## Oryza sativa Os01g0249200 Germin-like protein [Q7F7D4]

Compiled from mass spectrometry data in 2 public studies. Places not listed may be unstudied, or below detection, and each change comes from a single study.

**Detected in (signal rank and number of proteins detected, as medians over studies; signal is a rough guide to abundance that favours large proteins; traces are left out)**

* leaf | no. 1600 of 7700 (2 studies, 380 to 2800)
* seed | no. 2000 of 6000 (1 study)

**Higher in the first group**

* leaves of two-week-old hydroponically grown rice plants | 150 mM NaCl (12 h) vs untreated | 1.6x (n=3)

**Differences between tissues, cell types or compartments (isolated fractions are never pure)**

* Oryza sativa | seed vs leaf | 6x lower (n=3)